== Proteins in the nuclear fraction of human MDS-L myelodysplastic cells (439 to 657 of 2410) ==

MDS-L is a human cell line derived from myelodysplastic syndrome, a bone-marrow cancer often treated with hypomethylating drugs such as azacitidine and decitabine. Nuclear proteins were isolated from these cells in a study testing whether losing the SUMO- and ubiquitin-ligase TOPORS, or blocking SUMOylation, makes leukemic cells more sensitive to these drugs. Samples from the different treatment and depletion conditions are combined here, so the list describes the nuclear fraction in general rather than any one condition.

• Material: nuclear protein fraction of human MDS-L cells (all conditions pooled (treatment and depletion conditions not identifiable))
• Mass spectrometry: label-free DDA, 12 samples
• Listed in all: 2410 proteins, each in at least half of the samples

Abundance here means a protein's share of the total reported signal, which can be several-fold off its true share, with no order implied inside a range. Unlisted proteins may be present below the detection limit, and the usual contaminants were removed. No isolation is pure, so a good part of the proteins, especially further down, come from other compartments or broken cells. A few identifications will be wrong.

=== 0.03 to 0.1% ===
Gene,Protein name,Known location
ABCF1,ATP-binding cassette sub-family F member 1,cytoplasm and nucleus
ABHD14B,Putative protein-lysine deacylase ABHD14B,cytoplasm and nucleus
ACAT1,"Acetyl-CoA acetyltransferase, mitochondrial",mitochondrion
ACLY,ATP-citrate synthase,cytoplasm and cytosol
ACO2,"Aconitate hydratase, mitochondrial",mitochondrion
ACOT7,Cytosolic acyl coenzyme A thioester hydrolase,cytoplasm and cytosol
ADAM10,Disintegrin and metalloproteinase domain-containing protein 10,cell membrane and Golgi
ADH5,Alcohol dehydrogenase class-3,cytoplasm
AGK,"Acylglycerol kinase, mitochondrial",mitochondrion
AHSA1,Activator of 90 kDa heat shock protein ATPase homolog 1,cytoplasm and cytosol
AIMP1,Aminoacyl tRNA synthase complex-interacting multifunctional protein 1,nucleus and cytoplasm
ALDH18A1,Delta-1-pyrroline-5-carboxylate synthase,mitochondrion
ALDOC,Fructose-bisphosphate aldolase C,
ALYREF,THO complex subunit 4,nucleus and cytoplasm
AMPD2,AMP deaminase 2,
AP2A2,AP-2 complex subunit alpha-2,cell membrane and membrane
API5,Apoptosis inhibitor 5,nucleus and cytoplasm
ARRB1,Beta-arrestin-1,cytoplasm and nucleus
ASMTL,Probable bifunctional dTTP/UTP pyrophosphatase/methyltransferase protein,
ATP2B4,Plasma membrane calcium-transporting ATPase 4,cell membrane and cell projection
ATXN2L,Ataxin-2-like protein,membrane and cytoplasm
BACC1,BPTF-associated chromatin complex component 1,nucleus
BAG2,BAG family molecular chaperone regulator 2,
BANF1,Barrier-to-autointegration factor,nucleus and chromosome
BCLAF1,Bcl-2-associated transcription factor 1,cytoplasm and nucleus
BRI3BP,BRI3-binding protein,mitochondrion
BSG,Basigin,melanosome and cell membrane
BTF3L4,Transcription factor BTF3 homolog 4,
CAD,Multifunctional protein CAD,cytoplasm and nucleus
CAPG,Macrophage-capping protein,nucleus and cytoplasm
CAPN1,Calpain-1 catalytic subunit,cytoplasm and cell membrane
CAVIN2,Caveolae-associated protein 2,cytoplasm and cytosol
CBS,Cystathionine beta-synthase,cytoplasm and nucleus
CCAR2,Cell cycle and apoptosis regulator protein 2,nucleus and cytoplasm
CCT2,T-complex protein 1 subunit beta,cytoplasm
CCT6A,T-complex protein 1 subunit zeta,cytoplasm
CDC37,Hsp90 co-chaperone Cdc37,cytoplasm
CDK1,Cyclin-dependent kinase 1,nucleus and cytoplasm
CDV3,Protein CDV3 homolog,cytoplasm
CELF2,CUGBP Elav-like family member 2,nucleus and cytoplasm
CKAP5,Cytoskeleton-associated protein 5,cytoplasm and cytoskeleton
CLIC4,Chloride intracellular channel protein 4,cytoplasm and cytoskeleton
CMPK1,UMP-CMP kinase,nucleus and cytoplasm
COA7,Cytochrome c oxidase assembly factor 7,mitochondrion
COMT,Catechol O-methyltransferase,cytoplasm and cell membrane
COPA,Coatomer subunit alpha,cytoplasm and Golgi
COPB2,Coatomer subunit beta',cytoplasm and cytosol
COX5B,"Cytochrome c oxidase subunit 5B, mitochondrial",mitochondrion
CPNE1,Copine-1,nucleus and cytoplasm
CPSF6,Cleavage and polyadenylation specificity factor subunit 6,nucleus and nucleoplasm
CS,"Citrate synthase, mitochondrial",mitochondrion
CSDE1,Cold shock domain-containing protein E1,cytoplasm and stress granule
CTNNBL1,Beta-catenin-like protein 1,nucleus and cytoplasm
CTSC,Dipeptidyl peptidase 1,lysosome
DARS1,"Aspartate--tRNA ligase, cytoplasmic",cytoplasm and cytosol
DBI,Acyl-CoA-binding protein,endoplasmic reticulum and Golgi
DCTN2,Dynactin subunit 2,cytoplasm and cytoskeleton
DDAH2,Putative hydrolase DDAH2,cytoplasm and mitochondrion
DDX10,Probable ATP-dependent RNA helicase DDX10,cytoplasm and nucleus
DDX21,Nucleolar RNA helicase 2,nucleus and nucleolus
DENR,Density-regulated protein,cytoplasm
DLAT,"Dihydrolipoyllysine-residue acetyltransferase component of pyruvate dehydrogenase complex, mitochondrial",mitochondrion
DNAJA1,DnaJ homolog subfamily A member 1,membrane and cytoplasm
DNM2,Dynamin-2,cytoplasm and cytoskeleton
DPYSL2,Dihydropyrimidinase-related protein 2,cytoplasm and cytosol
DUT,"Deoxyuridine 5'-triphosphate nucleotidohydrolase, mitochondrial",nucleus and mitochondrion
DYNC1I2,Cytoplasmic dynein 1 intermediate chain 2,cytoplasm and cytoskeleton
EFL1,Elongation factor-like GTPase 1,
EFTUD2,116 kDa U5 small nuclear ribonucleoprotein component,nucleus
EIF2A,Eukaryotic translation initiation factor 2A,
EIF2S2,Eukaryotic translation initiation factor 2 subunit 2,cytoplasm and cytosol
EIF3I,Eukaryotic translation initiation factor 3 subunit I,cytoplasm
EIF4E,Eukaryotic translation initiation factor 4E,cytoplasm and p-body
EIF4EBP1,Eukaryotic translation initiation factor 4E-binding protein 1,cytoplasm and nucleus
EIF5B,Eukaryotic translation initiation factor 5B,cytoplasm
ELAC2,Zinc phosphodiesterase ELAC protein 2,mitochondrion and nucleus
ELF1,ETS-related transcription factor Elf-1,nucleus
EPB41L2,Band 4.1-like protein 2,cytoplasm and cytoskeleton
ESD,S-formylglutathione hydrolase,cytoplasm and cytoplasmic vesicle
FEN1,Flap endonuclease 1,nucleus and nucleolus
FLNB,Filamin-B,cytoplasm and cell cortex
G3BP1,Ras GTPase-activating protein-binding protein 1,cytoplasm and cytosol
GATAD2B,Transcriptional repressor p66-beta,nucleus and chromosome
GNAI2/GNAI1,Guanine nucleotide-binding protein G(i) subunit alpha-2,cytoplasm and cytoskeleton
GNB1,Guanine nucleotide-binding protein G(I)/G(S)/G(T) subunit beta-1,
GPX1,Glutathione peroxidase 1,cytoplasm and mitochondrion
GPX7,Glutathione peroxidase 7,secreted
GRHPR,Glyoxylate reductase/hydroxypyruvate reductase,
GRK2,Beta-adrenergic receptor kinase 1,cytoplasm and cell membrane
GRPEL1,"GrpE protein homolog 1, mitochondrial",mitochondrion
GSTK1,Glutathione S-transferase kappa 1,peroxisome
GSTO1,Glutathione S-transferase omega-1,cytoplasm and cytosol
HADH,"Hydroxyacyl-coenzyme A dehydrogenase, mitochondrial",mitochondrion
HCLS1,Hematopoietic lineage cell-specific protein,membrane and cytoplasm
HINT1,Adenosine 5'-monophosphoramidase HINT1,cytoplasm and nucleus
HM13,Signal peptide peptidase,endoplasmic reticulum and membrane
HMGB3,High mobility group protein B3,nucleus and chromosome
HNRNPM,Heterogeneous nuclear ribonucleoprotein M,nucleus and nucleolus
HP1BP3,Heterochromatin protein 1-binding protein 3,nucleus and chromosome
HPRT1,Hypoxanthine-guanine phosphoribosyltransferase,cytoplasm
HSD17B10,3-hydroxyacyl-CoA dehydrogenase type-2,mitochondrion
HSPA4,Heat shock 70 kDa protein 4,cytoplasm
IDH2,"Isocitrate dehydrogenase [NADP], mitochondrial",mitochondrion
IMPDH2,Inosine-5'-monophosphate dehydrogenase 2,cytoplasm and nucleus
INPP5D,"Phosphatidylinositol 3,4,5-trisphosphate 5-phosphatase 1",cytoplasm and cell membrane
IRF2BP2,Interferon regulatory factor 2-binding protein 2,cytoplasm and nucleus
LAGE3,EKC/KEOPS complex subunit LAGE3,cytoplasm and nucleus
LARS1,"Leucine--tRNA ligase, cytoplasmic",cytoplasm
LPCAT2,Lysophosphatidylcholine acyltransferase 2,endoplasmic reticulum and Golgi
LRPPRC,"Leucine-rich PPR motif-containing protein, mitochondrial",mitochondrion and nucleus
MACROD1,ADP-ribose glycohydrolase MACROD1,nucleus
MAP2K1,Dual specificity mitogen-activated protein kinase kinase 1,cytoplasm and cytoskeleton
MCM3,DNA replication licensing factor MCM3,nucleus and chromosome
ME2,"NAD-dependent malic enzyme, mitochondrial",mitochondrion
MIA2,Melanoma inhibitory activity protein 2,endoplasmic reticulum
MORC2,ATPase MORC2,nucleus and cytoplasm
MPI,Mannose-6-phosphate isomerase,cytoplasm
MRTO4,mRNA turnover protein 4 homolog,nucleus and nucleolus
MTA2,Metastasis-associated protein MTA2,nucleus
MTCH2,Mitochondrial carrier homolog 2,mitochondrion
MTX1,Metaxin-1,membrane and mitochondrion
MYCBP,c-Myc-binding protein,cytoplasm and nucleus
MYL12A/MYL12B/MYL9,Myosin regulatory light chain 12A,
NANS,N-acetylneuraminate-9-phosphate synthase,
NAP1L4,Nucleosome assembly protein 1-like 4,nucleus and cytoplasm
NCAPH,Condensin complex subunit 2,nucleus and cytoplasm
NCKAP1L,Nck-associated protein 1-like,cell membrane and cytoplasm
NDUFA8,NADH dehydrogenase [ubiquinone] 1 alpha subcomplex subunit 8,mitochondrion
NME2,Nucleoside diphosphate kinase B,cytoplasm and cell projection
NOP56,Nucleolar protein 56,nucleus and nucleolus
NOP58,Nucleolar protein 58,nucleus and nucleolus
NSFL1C,NSFL1 cofactor p47,nucleus and Golgi
NUP155,Nuclear pore complex protein Nup155,nucleus and nuclear pore complex
OGFR,Opioid growth factor receptor,cytoplasm and nucleus
OLA1,Obg-like ATPase 1,cytoplasm and nucleus
PAFAH1B2,Platelet-activating factor acetylhydrolase IB subunit alpha2,cytoplasm
PBRM1,Protein polybromo-1,nucleus
PDHB,"Pyruvate dehydrogenase E1 component subunit beta, mitochondrial",mitochondrion
PDXP,Chronophin,cytoplasm and cytosol
PFAS,Phosphoribosylformylglycinamidine synthase,cytoplasm
PFDN2,Prefoldin subunit 2,nucleus and cytoplasm
PFKP,"ATP-dependent 6-phosphofructokinase, platelet type",cytoplasm
PGAM5,"Serine/threonine-protein phosphatase PGAM5, mitochondrial",mitochondrion
PITHD1,PITH domain-containing protein 1,cytoplasm
PLAA,Phospholipase A-2-activating protein,nucleus and cytoplasm
PLEK,Pleckstrin,
PNN,Pinin,nucleus and cell junction
PPA2,"Inorganic pyrophosphatase 2, mitochondrial",mitochondrion
PPIF,"Peptidyl-prolyl cis-trans isomerase F, mitochondrial",mitochondrion
PPIH,Peptidyl-prolyl cis-trans isomerase H,nucleus and cytoplasm
PRMT5,Protein arginine N-methyltransferase 5,cytoplasm and nucleus
PRPF3,U4/U6 small nuclear ribonucleoprotein Prp3,nucleus
PSIP1,PC4 and SFRS1-interacting protein,nucleus
PSMA5,Proteasome subunit alpha type-5,cytoplasm and nucleus
PSMC1,26S proteasome regulatory subunit 4,cytoplasm and nucleus
PSMC2,26S proteasome regulatory subunit 7,cytoplasm
PSMC4,26S proteasome regulatory subunit 6B,cytoplasm and nucleus
PSMD7,26S proteasome non-ATPase regulatory subunit 7,
PTPN1,Tyrosine-protein phosphatase non-receptor type 1,endoplasmic reticulum
PTPN7,Tyrosine-protein phosphatase non-receptor type 7,cytoplasm and cytoskeleton
QARS1,Glutamine--tRNA ligase,cytoplasm and cytosol
RAP1B/RAP1BL,Ras-related protein Rap-1b,cell membrane and cytoplasm
RCSD1,CapZ-interacting protein,
RFTN1,Raftlin,cell membrane and cytoplasm
RHOA,Transforming protein RhoA,cell membrane and cytoplasm
RNMT,mRNA cap guanine-N(7) methyltransferase,nucleus
RPLP1,Large ribosomal subunit protein P1,
RPN1,Dolichyl-diphosphooligosaccharide--protein glycosyltransferase subunit 1,endoplasmic reticulum and melanosome
RPS17,Small ribosomal subunit protein eS17,cytoplasm and nucleus
RSL1D1,Ribosomal L1 domain-containing protein 1,nucleus and nucleolus
RTN4,Reticulon-4,endoplasmic reticulum and cell membrane
SART3,"Spliceosome associated factor 3, U4/U6 recycling protein",nucleus and nucleoplasm
SCAF4,SR-related and CTD-associated factor 4,nucleus
SCCPDH,Saccharopine dehydrogenase-like oxidoreductase,
SCRIB,Protein scribble homolog,cell membrane and cell junction
SDHA,"Succinate dehydrogenase [ubiquinone] flavoprotein subunit, mitochondrial",mitochondrion
SDHB,"Succinate dehydrogenase [ubiquinone] iron-sulfur subunit, mitochondrial",mitochondrion
SEC31A,Protein transport protein Sec31A,cytoplasm and cytoplasmic vesicle
SEPTIN11,Septin-11,cytoplasm and cytoskeleton
SEPTIN9,Septin-9,cytoplasm and cytoskeleton
SF1,Splicing factor 1,nucleus
SF3B5,Splicing factor 3B subunit 5,nucleus
SKP1,S-phase kinase-associated protein 1,
SLC3A2,Amino acid transporter heavy chain SLC3A2,apical cell membrane and cell membrane
SMC1A,Structural maintenance of chromosomes protein 1A,nucleus and chromosome
SMNDC1,Survival of motor neuron-related-splicing factor 30,nucleus and cajal body
SNRNP200,U5 small nuclear ribonucleoprotein 200 kDa helicase,nucleus
SNRPB2,U2 small nuclear ribonucleoprotein B'',nucleus
SRRT,Serrate RNA effector molecule homolog,nucleus and nucleoplasm
SRSF11,Serine/arginine-rich splicing factor 11,nucleus
SUMO2,Small ubiquitin-related modifier 2,nucleus and pml body
SWAP70,Switch-associated protein 70,cytoplasm and cell membrane
SYK,Tyrosine-protein kinase SYK,cell membrane and cytoplasm
TBCD,Tubulin-specific chaperone D,cell junction and tight junction
TERF2IP,Telomeric repeat-binding factor 2-interacting protein 1,nucleus and cytoplasm
THRAP3,Thyroid hormone receptor-associated protein 3,nucleus and nucleoplasm
TIMM50,Mitochondrial import inner membrane translocase subunit TIM50,mitochondrion and nucleus
TKT,Transketolase,
TP53BP1,TP53-binding protein 1,nucleus and chromosome
TPI1,Triosephosphate isomerase,cytoplasm
TPM2,Tropomyosin beta chain,cytoplasm and cytoskeleton
TRMT10C,tRNA methyltransferase 10 homolog C,mitochondrion
TWF2,Twinfilin-2,cytoplasm and cytoskeleton
U2AF1/U2AF1L4,Splicing factor U2AF 35 kDa subunit,nucleus
UBA2,SUMO-activating enzyme subunit 2,cytoplasm and nucleus
UBE2I,SUMO-conjugating enzyme UBC9,nucleus and cytoplasm
UNC13D,Protein unc-13 homolog D,cytoplasm and membrane
UPF2,Regulator of nonsense transcripts 2,cytoplasm and perinuclear region
UQCRC2,"Cytochrome b-c1 complex subunit 2, mitochondrial",mitochondrion
VAMP3/VAMP2,Vesicle-associated membrane protein 3,early endosome membrane and recycling endosome membrane
VAMP8,Vesicle-associated membrane protein 8,lysosome and early endosome membrane
VAPB,Vesicle-associated membrane protein-associated protein B/C,endoplasmic reticulum
VARS1,Valine--tRNA ligase,
VCL,Vinculin,cell membrane and cell junction
VDAC2,Non-selective voltage-gated ion channel VDAC2,mitochondrion and membrane
WAPL,Wings apart-like protein homolog,nucleus and chromosome
YWHAH,14-3-3 protein eta,
ZC3HAV1,Zinc finger CCCH-type antiviral protein 1,cytoplasm and nucleus
ZNF326,DBIRD complex subunit ZNF326,nucleus